**Saccharomyces cerevisiae Small ribosomal subunit protein eS7A (RPS7A)**

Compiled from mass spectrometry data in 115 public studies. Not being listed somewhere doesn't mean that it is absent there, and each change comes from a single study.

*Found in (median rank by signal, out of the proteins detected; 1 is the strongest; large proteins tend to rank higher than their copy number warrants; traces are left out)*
• meiotic cells: #79 of 2600 (1 study)
• cultured cells: #85 of 2700 (96 studies, middle half 48 to 140)
• colonies: #240 of 2500 (1 study)
• yeast bread (Triticum aestivum with Saccharomyces cerevisiae): #310 of 1400 (1 study)

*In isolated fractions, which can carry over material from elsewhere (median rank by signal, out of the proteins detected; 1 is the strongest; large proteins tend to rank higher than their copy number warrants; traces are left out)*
• cultured cells, 78,000 g pellet: #8 of 2800 (1 study)
• cultured cells, 24,000 g pellet: #9 of 3400 (1 study)
• cultured cells, 12,000 g pellet: #17 of 3600 (1 study)
• cultured cells, 1,000 g pellet: #19 of 3900 (1 study)
• cultured cells, cytosol: #18 of 2600 (1 study)
• cultured cells, 3,000 g pellet: #25 of 3900 (1 study)
• cultured cells, 6,000 g pellet: #27 of 4000 (1 study)
• cultured cells, insoluble fraction: #59 of 3000 (2 studies, 21 to 97)
• cultured cells, size-exclusion fraction 6 (high molecular weight): #26 of 580 (1 study)
• cultured cells, size-exclusion fraction 5 (high molecular weight): #29 of 610 (1 study)
• cultured cells, soluble fraction: #60 of 2200 (4 studies, 26 to 210)
• cultured cells, polysome fraction F3: #42 of 840 (1 study)
• cultured cells, monosome fraction F1: #51 of 1000 (1 study)
• cultured cells, polysome fraction F2 (disomes): #51 of 920 (1 study)
• cultured cells, polysome fraction F4: #48 of 810 (1 study)
• cultured cells, heavy polysome fraction F5: #48 of 680 (1 study)
• cultured cells, nucleus: #150 of 3400 (2 studies, 130 to 160)
• cultured cells, ribosomes: #120 of 1900 (1 study)
• cultured cells, chromatin: #260 of 4300 (2 studies, 59 to 460)
• cultured cells, mitochondria: #220 of 2900 (4 studies, 140 to 690)
• cultured cells, pellet fraction (high molecular weight complexes): #130 of 830 (1 study)
• cultured cells, vacuoles: #280 of 2000 (2 studies, 190 to 370)
• cultured cells, crude membranes: #400 of 3500 (1 study)

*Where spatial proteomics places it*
• ribosome: yeast cells

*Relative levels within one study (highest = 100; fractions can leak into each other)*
• fractions of cultured cells: crude membranes 100, whole 62, ER membranes, Rtn1 immunoisolation 27, carbonate-washed membranes 19
• fractions of cultured cells: 100 kDa filter retentate 100, 30 kDa filter retentate 21, 50 kDa filter retentate 16
• fractions of cultured cells: 78,000 g pellet 100, 24,000 g pellet 37, cytosol 34, 1,000 g pellet 22, down to 6,000 g pellet 14

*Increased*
• nitrogen limitation (C/N 30) vs carbon limitation, in Saccharomyces cerevisiae chemostat cultures at dilution rate 0.2 per hour: 2.1× (n=2)
• nitrogen limitation (C/N 50) vs carbon limitation, in Saccharomyces cerevisiae chemostat cultures at dilution rate 0.2 per hour: 3.6× (n=2)
• nitrogen limitation (C/N 115) vs carbon limitation, in Saccharomyces cerevisiae chemostat cultures at dilution rate 0.2 per hour: 4.7× (n=2)
• 0.45 mM H2O2 (15 min) vs untreated, monosome fraction, in sucrose gradient fractions of formaldehyde-crosslinked cytoplasmic extracts from Saccharomyces cerevisiae BY4741 cells: 6.2× (n=4)
• 10 mM 3-AT (15 min) vs untreated, monosome fraction, in sucrose gradient fractions of formaldehyde-crosslinked cytoplasmic extracts from Saccharomyces cerevisiae BY4741 cells: 5.7× (n=4)
• 2 h recovery vs YPE growth, wild type, in Saccharomyces cerevisiae cells: 1.6× (n=3)
• atg13 deletion vs wild type, both under nitrogen starvation, in Saccharomyces cerevisiae W303-derived yeast cells: 1.5× (n=3)

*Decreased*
• 24 h vs start of fermentation, in Saccharomyces cerevisiae yeast cells in beer fermentation: 1.8× (n=2)
• tunicamycin (4 h) vs untreated, in wild-type Saccharomyces cerevisiae cells grown in SCD medium: 2× (n=4)
• tunicamycin (4 h) vs untreated, in rpn4 deletion cells, in wild-type Saccharomyces cerevisiae cells grown in SCD medium: 1.7× (n=4)
• 37 °C for 30 min then recovery at 25 °C vs 25 °C, in soluble fraction of Saccharomyces cerevisiae cultures: 1.7× (n=3)
• 42 °C for 30 min then recovery at 25 °C vs 25 °C, in soluble fraction of Saccharomyces cerevisiae cultures: 1.5× (n=3)
• 42 °C for 60 min vs 25 °C, Hsf1-depleted Msn2/4-deleted cells, in Saccharomyces cerevisiae cells: 1.6× (n=3)
• Hsf1 depletion with Msn2/Msn4 deletion vs wild type, at 37 °C for 60 min, in Saccharomyces cerevisiae cells: 1.6× (n=3)
• 8 mM DTT (2 h) vs untreated, in whole-cell homogenate of Saccharomyces cerevisiae (strain SSY122) cells grown in SCD medium: 1.7× (n=3)
• 2 ug/ml tunicamycin (3 h) vs untreated, in whole-cell homogenate of Saccharomyces cerevisiae (strain SSY122) cells grown in SCD medium: 1.6× (n=3)
• ethanol vs glucose as carbon source, wild type, in Saccharomyces cerevisiae cells: 1.8× (n=4)

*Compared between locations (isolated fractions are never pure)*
• pellet vs supernatant fraction, unstressed, in high-speed sedimentation fractions of cross-linked lysate of Saccharomyces cerevisiae cells expressing Myc-tagged Tpk3: 3.5× lower (n=3)
• Elo3-isolated ER membranes vs whole cell lysate, in Saccharomyces cerevisiae cells expressing Elo3 bait grown in SCD complete medium: 8× lower (n=3)
• Rtn1-isolated ER membranes vs whole cell lysate, in Saccharomyces cerevisiae cells expressing Rtn1 bait grown in SCD complete medium: 6.2× lower (n=3)

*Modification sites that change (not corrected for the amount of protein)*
• S187 phosphorylation (P26786): starvation vs exponential growth, in Saccharomyces cerevisiae BY4741 cells: 2.5× lower (n=2)